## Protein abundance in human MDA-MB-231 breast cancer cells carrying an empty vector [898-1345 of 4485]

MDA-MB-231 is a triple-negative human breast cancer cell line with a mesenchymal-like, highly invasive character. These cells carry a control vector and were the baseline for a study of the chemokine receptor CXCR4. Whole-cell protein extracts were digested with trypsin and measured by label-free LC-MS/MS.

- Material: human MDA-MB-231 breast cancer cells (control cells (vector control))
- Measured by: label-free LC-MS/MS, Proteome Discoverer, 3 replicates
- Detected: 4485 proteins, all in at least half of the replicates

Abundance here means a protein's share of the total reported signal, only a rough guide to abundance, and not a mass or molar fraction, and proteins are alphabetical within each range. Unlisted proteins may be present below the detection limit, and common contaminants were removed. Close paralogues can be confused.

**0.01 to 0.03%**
gene	protein_name
ABCD3	ATP-binding cassette sub-family D member 3
ABHD14B	Putative protein-lysine deacylase ABHD14B
ACACA	Acetyl-CoA carboxylase 1
ACADM	Medium-chain specific acyl-CoA dehydrogenase, mitochondrial
ACOT7	Cytosolic acyl coenzyme A thioester hydrolase
ACSL3	Fatty acid CoA ligase Acsl3
ACSL4	Long-chain-fatty-acid--CoA ligase 4
ADH5	Alcohol dehydrogenase class-3
ADPGK	ADP-dependent glucokinase
ADSL	Adenylosuccinate lyase
ADSS2	Adenylosuccinate synthetase isozyme 2
AGPS	Alkyldihydroxyacetonephosphate synthase, peroxisomal
AIFM1	Apoptosis-inducing factor 1, mitochondrial
AIMP1	Aminoacyl tRNA synthase complex-interacting multifunctional protein 1
AIP	AH receptor-interacting protein
AK4	Adenylate kinase 4, mitochondrial
AKR7A2	Aflatoxin B1 aldehyde reductase member 2
ALCAM	CD166 antigen
ANXA4	Annexin A4
AP1G1	AP-1 complex subunit gamma-1
AP1M1	AP-1 complex subunit mu-1
AP3B1	AP-3 complex subunit beta-1
AP3D1	AP-3 complex subunit delta-1
APEX1	DNA repair nuclease/redox regulator APEX1
APRT	Adenine phosphoribosyltransferase
ARFIP1	Arfaptin-1
ARHGDIB	Rho GDP-dissociation inhibitor 2
ARHGEF2	Rho guanine nucleotide exchange factor 2
ARL6IP1	ADP-ribosylation factor-like protein 6-interacting protein 1
ARPC1A	Actin-related protein 2/3 complex subunit 1A
ASPH	Aspartyl/asparaginyl beta-hydroxylase
ATP1B3	Sodium/potassium-transporting ATPase subunit beta-3
ATP5IF1	ATPase inhibitor, mitochondrial
ATP5MG	ATP synthase F(0) complex subunit g, mitochondrial
ATP6V0A2	V-type proton ATPase 116 kDa subunit a 2
ATP6V1A	V-type proton ATPase catalytic subunit A
ATP6V1B2	V-type proton ATPase subunit B, brain isoform
ATP6V1C1	V-type proton ATPase subunit C 1
B2M	Beta-2-microglobulin
BCAR1	Breast cancer anti-estrogen resistance protein 1
BRIX1	Ribosome biogenesis protein BRX1 homolog
BTF3	Transcription factor BTF3
BUB3	Mitotic checkpoint protein BUB3
C8orf33	UPF0488 protein C8orf33
CBR1	Carbonyl reductase [NADPH] 1
CCAR1	Cell division cycle and apoptosis regulator protein 1
CCDC47	PAT complex subunit CCDC47
CCDC6	Coiled-coil domain-containing protein 6
CD151	CD151 antigen
CDC20	Cell division cycle protein 20 homolog
CDC5L	Cell division cycle 5-like protein
CDC73	Parafibromin
CDV3	Protein CDV3 homolog
CEP170	Centrosomal protein of 170 kDa
CEP55	Centrosomal protein of 55 kDa
CHERP	Calcium homeostasis endoplasmic reticulum protein
CHMP1A	Charged multivesicular body protein 1a
CHMP2A	Charged multivesicular body protein 2a
CHMP7	Charged multivesicular body protein 7
CIAPIN1	Anamorsin
CLINT1	Clathrin interactor 1
CLIP1	CAP-Gly domain-containing linker protein 1
CLUH	Clustered mitochondria protein homolog
CMPK1	UMP-CMP kinase
CNOT1	CCR4-NOT transcription complex subunit 1
CNP	2',3'-cyclic-nucleotide 3'-phosphodiesterase
COG6	Conserved oligomeric Golgi complex subunit 6
COLGALT1	Procollagen galactosyltransferase 1
COPG2	Coatomer subunit gamma-2
COPS4	COP9 signalosome complex subunit 4
COX4I1	Cytochrome c oxidase subunit 4 isoform 1, mitochondrial
COX6C	Cytochrome c oxidase subunit 6C
CPD	Carboxypeptidase D
CPSF2	Cleavage and polyadenylation specificity factor subunit 2
CTBP2	C-terminal-binding protein 2
CTNNA1	Catenin alpha-1
CTNND1	Catenin delta-1
CTSZ	Cathepsin Z
CUL1	Cullin-1
CUL2	Cullin-2
CXCR4	C-X-C chemokine receptor type 4
CYC1	Cytochrome c1, heme protein, mitochondrial
DBNL	Drebrin-like protein
DCTN2	Dynactin subunit 2
DDOST	Dolichyl-diphosphooligosaccharide--protein glycosyltransferase 48 kDa subunit
DDX19A	ATP-dependent RNA helicase DDX19A
DDX24	ATP-dependent RNA helicase DDX24
DDX42	ATP-dependent RNA helicase DDX42
DDX54	ATP-dependent RNA helicase DDX54
DECR1	2,4-dienoyl-CoA reductase [(3E)-enoyl-CoA-producing], mitochondrial
DENR	Density-regulated protein
DHCR7	7-dehydrocholesterol reductase
DHX29	ATP-dependent RNA helicase DHX29
DHX30	ATP-dependent RNA helicase DHX30
DIS3	Exosome complex exonuclease RRP44
DNAJA1	DnaJ homolog subfamily A member 1
DNAJB11	DnaJ homolog subfamily B member 11
DNAJC9	DnaJ homolog subfamily C member 9
DNMBP	Dynamin-binding protein
DUT	Deoxyuridine 5'-triphosphate nucleotidohydrolase, mitochondrial
DYNC1LI2	Cytoplasmic dynein 1 light intermediate chain 2
DYNLL1	Dynein light chain 1, cytoplasmic
ECH1	Delta(3,5)-Delta(2,4)-dienoyl-CoA isomerase, mitochondrial
ECHS1	Enoyl-CoA hydratase, mitochondrial
ECI1	Enoyl-CoA delta isomerase 1, mitochondrial
EDC4	Enhancer of mRNA-decapping protein 4
EGFR	Epidermal growth factor receptor
EHD2	EH domain-containing protein 2
EIF2A	Eukaryotic translation initiation factor 2A
EIF2B1	Translation initiation factor eIF2B subunit alpha
EIF2B2	Translation initiation factor eIF2B subunit beta
EIF3H	Eukaryotic translation initiation factor 3 subunit H
EIF4E	Eukaryotic translation initiation factor 4E
EIF5	Eukaryotic translation initiation factor 5
EIF6	Eukaryotic translation initiation factor 6
ELOB	Elongin-B
ELOC	Elongin-C
EMD	Emerin
ENO2	Gamma-enolase
EPB41L2	Band 4.1-like protein 2
EPHA2	Ephrin type-A receptor 2
EPHX1	Epoxide hydrolase 1
EPS8L2	Epidermal growth factor receptor kinase substrate 8-like protein 2
ERBIN	Erbin
ERO1A	ERO1-like protein alpha
ERP44	Endoplasmic reticulum resident protein 44
ESYT2	Extended synaptotagmin-2
ETF1	Eukaryotic peptide chain release factor subunit 1
ETFA	Electron transfer flavoprotein subunit alpha, mitochondrial
ETFB	Electron transfer flavoprotein subunit beta
EXOC8	Exocyst complex component 8
FAF2	FAS-associated factor 2
FAM50A	Protein FAM50A
FARSB	Phenylalanine--tRNA ligase beta subunit
FBL	rRNA 2'-O-methyltransferase fibrillarin
FERMT2	Fermitin family homolog 2
FIP1L1	Pre-mRNA 3'-end-processing factor FIP1
FKBP3	Peptidyl-prolyl cis-trans isomerase FKBP3
FLII	Protein flightless-1 homolog
FN3KRP	Ketosamine-3-kinase
FTSJ3	pre-rRNA 2'-O-ribose RNA methyltransferase FTSJ3
FUBP3	Far upstream element-binding protein 3
FUS	RNA-binding protein FUS
GALNT2	Polypeptide N-acetylgalactosaminyltransferase 2
GATD3B	Putative glutamine amidotransferase-like class 1 domain-containing protein 3B, mitochondrial
GBF1	Golgi-specific brefeldin A-resistance guanine nucleotide exchange factor 1
GBP1	Guanylate-binding protein 1
GEMIN5	Gem-associated protein 5
GGCT	Gamma-glutamylcyclotransferase
GLOD4	Glyoxalase domain-containing protein 4
GLS	Glutaminase kidney isoform, mitochondrial
GMFB	Glia maturation factor beta
GMPS	GMP synthase [glutamine-hydrolyzing]
GNA11	Guanine nucleotide-binding protein subunit alpha-11
GNAI2	Guanine nucleotide-binding protein G(i) subunit alpha-2
GNAS	Guanine nucleotide-binding protein G(s) subunit alpha isoforms XLas
GOLM1	Golgi membrane protein 1
GRB2	Growth factor receptor-bound protein 2
GRIPAP1	GRIP1-associated protein 1
GRPEL1	GrpE protein homolog 1, mitochondrial
GTF2F2	General transcription factor IIF subunit 2
GTPBP4	GTP-binding protein 4
H1-10	Histone H1.10
HCCS	Holocytochrome c-type synthase
HEBP1	Heme-binding protein 1
HECTD1	E3 ubiquitin-protein ligase HECTD1
HERC4	Probable E3 ubiquitin-protein ligase HERC4
HEXB	Beta-hexosaminidase subunit beta
HGS	Hepatocyte growth factor-regulated tyrosine kinase substrate
HIP1R	Huntingtin-interacting protein 1-related protein
HM13	Signal peptide peptidase
HMGN1	Non-histone chromosomal protein HMG-14
HMGN2	Non-histone chromosomal protein HMG-17
HNRNPAB	Heterogeneous nuclear ribonucleoprotein A/B
HNRNPH3	Heterogeneous nuclear ribonucleoprotein H3
HNRNPR	Heterogeneous nuclear ribonucleoprotein R
HSD17B4	Peroxisomal multifunctional enzyme type 2
HSDL2	Hydroxysteroid dehydrogenase-like protein 2
IARS2	Isoleucine--tRNA ligase, mitochondrial
IDH1	Isocitrate dehydrogenase [NADP] cytoplasmic
IGF2BP2	Insulin-like growth factor 2 mRNA-binding protein 2
IGF2R	Cation-independent mannose-6-phosphate receptor
IK	Protein Red
IPO11	Importin-11
ISG15	Ubiquitin-like protein ISG15
ITGA6	Integrin alpha-6
ITPR3	Inositol 1,4,5-trisphosphate-gated calcium channel ITPR3
JPT2	Jupiter microtubule associated homolog 2
KIF2A	Kinesin-like protein KIF2A
KIF4A	Chromosome-associated kinesin KIF4A
KLC1	Kinesin light chain 1
KPNA2	Importin subunit alpha-1
LAMB1	Laminin subunit beta-1
LAMP1	Lysosome-associated membrane glycoprotein 1
LETM1	Mitochondrial proton/calcium exchanger protein
LIMS1	LIM and senescent cell antigen-like-containing domain protein 1
LMO7	LIM domain only protein 7
LRPAP1	Alpha-2-macroglobulin receptor-associated protein
LRRC59	Leucine-rich repeat-containing protein 59
LSM6	U6 snRNA-associated Sm-like protein LSm6
LTA4H	Leukotriene A-4 hydrolase
LYAR	Cell growth-regulating nucleolar protein
MAD2L1	Mitotic spindle assembly checkpoint protein MAD2A
MAGED2	Melanoma-associated antigen D2
MAGOHB	Protein mago nashi homolog 2
MAP2K2	Dual specificity mitogen-activated protein kinase kinase 2
MAP2K3	Dual specificity mitogen-activated protein kinase kinase 3
MBNL1	Muscleblind-like protein 1
MBOAT7	Membrane-bound acylglycerophosphatidylinositol O-acyltransferase MBOAT7
MCMBP	Mini-chromosome maintenance complex-binding protein
ME2	NAD-dependent malic enzyme, mitochondrial
METAP2	Methionine aminopeptidase 2
MLEC	Malectin
MOGS	Mannosyl-oligosaccharide glucosidase
MPDU1	Mannose-P-dolichol utilization defect 1 protein
MPRIP	Myosin phosphatase Rho-interacting protein
MRE11	Double-strand break repair protein MRE11
MRPL11	Large ribosomal subunit protein uL11m
MRPL12	Large ribosomal subunit protein bL12m
MRPL13	Large ribosomal subunit protein uL13m
MRPL43	Large ribosomal subunit protein mL43
MRRF	Ribosome-recycling factor, mitochondrial
MTA2	Metastasis-associated protein MTA2
MTCH2	Mitochondrial carrier homolog 2
MTHFD1L	Monofunctional C1-tetrahydrofolate synthase, mitochondrial
MTRR	Methionine synthase reductase
MYDGF	Myeloid-derived growth factor
MYH10	Myosin-10
MYO1B	Unconventional myosin-Ib
NAA10	N-alpha-acetyltransferase 10
NAP1L4	Nucleosome assembly protein 1-like 4
NAPG	Gamma-soluble NSF attachment protein
NCAPD2	Condensin complex subunit 1
NCAPG	Condensin complex subunit 3
NCAPH	Condensin complex subunit 2
NCEH1	Neutral cholesterol ester hydrolase 1
NCLN	BOS complex subunit NCLN
NDC80	Kinetochore protein NDC80 homolog
NDUFS1	NADH-ubiquinone oxidoreductase 75 kDa subunit, mitochondrial
NECTIN2	Nectin-2
NFKB2	Nuclear factor NF-kappa-B p100 subunit
NHERF1	Na(+)/H(+) exchange regulatory cofactor NHE-RF1
NHLRC2	NHL repeat-containing protein 2
NIBAN1	Protein Niban 1
NMT1	Glycylpeptide N-tetradecanoyltransferase 1
NOMO2	BOS complex subunit NOMO2
NOP16	Nucleolar protein 16
NOP2	28S rRNA (cytosine(4447)-C(5))-methyltransferase
NSDHL	Sterol-4-alpha-carboxylate 3-dehydrogenase, decarboxylating
NSF	Vesicle-fusing ATPase
NUCB1	Nucleobindin-1
NUCB2	Nucleobindin-2
NUDT5	ADP-sugar pyrophosphatase
NUP153	Nuclear pore complex protein Nup153
NUP155	Nuclear pore complex protein Nup155
NUP188	Nucleoporin NUP188
NUP214	Nuclear pore complex protein Nup214
NUP85	Nuclear pore complex protein Nup85
NUSAP1	Nucleolar and spindle-associated protein 1
NUTF2	Nuclear transport factor 2
OAT	Ornithine aminotransferase, mitochondrial
ORC2	Origin recognition complex subunit 2
OTUB1	Ubiquitin thioesterase OTUB1
P3H1	Prolyl 3-hydroxylase 1
PAFAH1B2	Platelet-activating factor acetylhydrolase IB subunit alpha2
PALLD	Palladin
PCBP2	Poly(rC)-binding protein 2
PCNP	PEST proteolytic signal-containing nuclear protein
PDHB	Pyruvate dehydrogenase E1 component subunit beta, mitochondrial
PDLIM5	PDZ and LIM domain protein 5
PDLIM7	PDZ and LIM domain protein 7
PDS5A	Sister chromatid cohesion protein PDS5 homolog A
PES1	Pescadillo homolog
PFKL	ATP-dependent 6-phosphofructokinase, liver type
PGRMC2	Membrane-associated progesterone receptor component 2
PHF5A	PHD finger-like domain-containing protein 5A
PICALM	Phosphatidylinositol-binding clathrin assembly protein
PIGS	GPI-anchor transamidase component PIGS
PITPNB	Phosphatidylinositol transfer protein beta isoform
PITRM1	Presequence protease, mitochondrial
PLAA	Phospholipase A-2-activating protein
PLCB3	1-phosphatidylinositol 4,5-bisphosphate phosphodiesterase beta-3
PLRG1	Pleiotropic regulator 1
PML	Protein PML
PNP	Purine nucleoside phosphorylase
POLR1E	DNA-directed RNA polymerase I subunit RPA49
POLR2E	DNA-directed RNA polymerases I, II, and III subunit RPABC1
POR	NADPH--cytochrome P450 reductase
PPA1	Inorganic pyrophosphatase
PPIL1	Peptidyl-prolyl cis-trans isomerase-like 1
PPP1CA	Serine/threonine-protein phosphatase PP1-alpha catalytic subunit
PPP3CA	Protein phosphatase 3 catalytic subunit alpha
PRDX4	Peroxiredoxin-4
PRKACA	cAMP-dependent protein kinase catalytic subunit alpha
PRKAR1A	cAMP-dependent protein kinase type I-alpha regulatory subunit
PRPF3	U4/U6 small nuclear ribonucleoprotein Prp3
PRPF31	U4/U6 small nuclear ribonucleoprotein Prp31
PSAT1	Phosphoserine aminotransferase
PSMB2	Proteasome subunit beta type-2
PSMB4	Proteasome subunit beta type-4
PSMB8	Proteasome subunit beta type-8
PSMD14	26S proteasome non-ATPase regulatory subunit 14
PSMD8	26S proteasome non-ATPase regulatory subunit 8
PTPA	Serine/threonine-protein phosphatase 2A activator
PTPN1	Tyrosine-protein phosphatase non-receptor type 1
PTPN2	Tyrosine-protein phosphatase non-receptor type 2
PUM3	Pumilio homolog 3
PXN	Paxillin
QSOX2	Sulfhydryl oxidase 2
RAB18	Ras-related protein Rab-18
RAB1B	Ras-related protein Rab-1B
RAB2A	Ras-related protein Rab-2A
RAB35	Ras-related protein Rab-35
RAB6A	Ras-related protein Rab-6A
RAB8A	Ras-related protein Rab-8A
RAD18	E3 ubiquitin-protein ligase RAD18
RAP1B	Ras-related protein Rap-1b
RAP1GDS1	Rap1 GTPase-GDP dissociation stimulator 1
RB1	Retinoblastoma-associated protein
RBM39	RNA-binding protein 39
RCC2	Protein RCC2
REXO2	Oligoribonuclease, mitochondrial
RFC4	Replication factor C subunit 4
RFTN1	Raftlin
RGS10	Regulator of G-protein signaling 10
RIC8A	Chaperone Ric-8A
RIF1	Telomere-associated protein RIF1
ROCK1	Rho-associated protein kinase 1
ROCK2	Rho-associated protein kinase 2
RPA2	Replication protein A 32 kDa subunit
RPL36AL	Ribosomal protein eL42-like
RPL38	Large ribosomal subunit protein eL38
RPL9	Large ribosomal subunit protein uL6
RPN2	Dolichyl-diphosphooligosaccharide--protein glycosyltransferase subunit 2
RPS12	Small ribosomal subunit protein eS12
RPS15	Small ribosomal subunit protein uS19
RPS24	Small ribosomal subunit protein eS24
RPS27	Small ribosomal subunit protein eS27
RPS6KA3	Ribosomal protein S6 kinase alpha-3
RRS1	Ribosome biogenesis regulatory protein homolog
RTN3	Reticulon-3
RTN4	Reticulon-4
S100A10	Protein S100-A10
SACM1L	Phosphatidylinositol-3-phosphatase SAC1
SAE1	SUMO-activating enzyme subunit 1
SAFB	Scaffold attachment factor B1
SAMHD1	Deoxynucleoside triphosphate triphosphohydrolase SAMHD1
SAP18	Histone deacetylase complex subunit SAP18
SARS1	Serine--tRNA ligase, cytoplasmic
SART1	U4/U6.U5 tri-snRNP-associated protein 1
SCAF1	Splicing factor, arginine/serine-rich 19
SCFD1	Sec1 family domain-containing protein 1
SCRIB	Protein scribble homolog
SCRN1	Secernin-1
SDAD1	Protein SDA1 homolog
SEC23B	Protein transport protein Sec23B
SEC23IP	SEC23-interacting protein
SEC61B	Protein transport protein Sec61 subunit beta
SEH1L	Nucleoporin SEH1
SERF2	Small EDRK-rich factor 2
SERPINB6	Serpin B6
SF3A2	Splicing factor 3A subunit 2
SFXN3	Sideroflexin-3
SGPL1	Sphingosine-1-phosphate lyase 1
SH3GL1	Endophilin-A2
SH3GLB1	Endophilin-B1
SKP1	S-phase kinase-associated protein 1
SLC1A5	Neutral amino acid transporter B(0)
SLIRP	SRA stem-loop-interacting RNA-binding protein, mitochondrial
SMAP	Small acidic protein
SMARCA4	SWI/SNF-related matrix-associated actin-dependent regulator of chromatin subfamily A member 4
SMARCB1	SWI/SNF-related matrix-associated actin-dependent regulator of chromatin subfamily B member 1
SMARCC2	SWI/SNF complex subunit SMARCC2
SNRPA1	U2 small nuclear ribonucleoprotein A'
SNRPC	U1 small nuclear ribonucleoprotein C
SNRPF	Small nuclear ribonucleoprotein F
SNW1	SNW domain-containing protein 1
SNX3	Sorting nexin-3
SOD2	Superoxide dismutase [Mn], mitochondrial
SORCS2	VPS10 domain-containing receptor SorCS2
SORD	Sorbitol dehydrogenase
SPAG9	C-Jun-amino-terminal kinase-interacting protein 4
SPATS2L	SPATS2-like protein
SPCS2	Signal peptidase complex subunit 2
SQOR	Sulfide:quinone oxidoreductase, mitochondrial
SRC	Proto-oncogene tyrosine-protein kinase Src
SRI	Sorcin
SRPRA	Signal recognition particle receptor subunit alpha
SRSF7	Serine/arginine-rich splicing factor 7
SRSF9	Serine/arginine-rich splicing factor 9
SSR4	Translocon-associated protein subunit delta
SSRP1	FACT complex subunit SSRP1
STAG2	Cohesin subunit SA-2
STAT1	Signal transducer and activator of transcription 1-alpha/beta
STAT3	Signal transducer and activator of transcription 3
STAU1	Double-stranded RNA-binding protein Staufen homolog 1
STRAP	Serine-threonine kinase receptor-associated protein
STT3A	Dolichyl-diphosphooligosaccharide--protein glycosyltransferase subunit STT3A
SUB1	Activated RNA polymerase II transcriptional coactivator p15
SUCLG2	Succinate--CoA ligase [GDP-forming] subunit beta, mitochondrial
SUGT1	Protein SGT1 homolog
SUPT16H	FACT complex subunit SPT16
SUPT5H	Transcription elongation factor SPT5
SUPT6H	Transcription elongation factor SPT6
SVIL	Supervillin
TBCB	Tubulin-folding cofactor B
TBCC	Tubulin-specific chaperone C
TBCE	Tubulin-specific chaperone E
TBRG4	FAST kinase domain-containing protein 4
TECR	Very-long-chain enoyl-CoA reductase
TFG	Protein TFG
THBS1	Thrombospondin-1
THOP1	Thimet oligopeptidase
TMED2	Transmembrane emp24 domain-containing protein 2
TMED7	Transmembrane emp24 domain-containing protein 7
TMED9	Transmembrane emp24 domain-containing protein 9
TMEM43	Transmembrane protein 43
TMX1	Thioredoxin-related transmembrane protein 1
TOMM40	Mitochondrial import receptor subunit TOM40 homolog
TOR1AIP1	Torsin-1A-interacting protein 1
TP53	Cellular tumor antigen p53
TRIP11	Thyroid receptor-interacting protein 11
TSN	Translin
TXLNA	Alpha-taxilin
U2AF1	Splicing factor U2AF 35 kDa subunit
U2SURP	U2 snRNP-associated SURP motif-containing protein
UBE2M	NEDD8-conjugating enzyme Ubc12
UBE2S	Ubiquitin-conjugating enzyme E2 S
UBQLN1	Ubiquilin-1
UBR4	E3 ubiquitin-protein ligase UBR4
UCHL3	Ubiquitin carboxyl-terminal hydrolase isozyme L3
UFD1	Ubiquitin recognition factor in ER-associated degradation protein 1
UHRF1	E3 ubiquitin-protein ligase UHRF1
UNC13D	Protein unc-13 homolog D
UNC45A	Protein unc-45 homolog A
USP10	Ubiquitin carboxyl-terminal hydrolase 10
USP9X	Ubiquitin carboxyl-terminal hydrolase 9X
UTRN	Utrophin
VAT1	Synaptic vesicle membrane protein VAT-1 homolog
VBP1	Prefoldin subunit 3
XPO5	Exportin-5
XPO7	Exportin-7
YAP1	Transcriptional coactivator YAP1
YLPM1	YLP motif-containing protein 1
YTHDF3	YTH domain-containing family protein 3
ZC3H7A	Zinc finger CCCH domain-containing protein 7A
ZMPSTE24	CAAX prenyl protease 1 homolog
ZPR1	Zinc finger protein ZPR1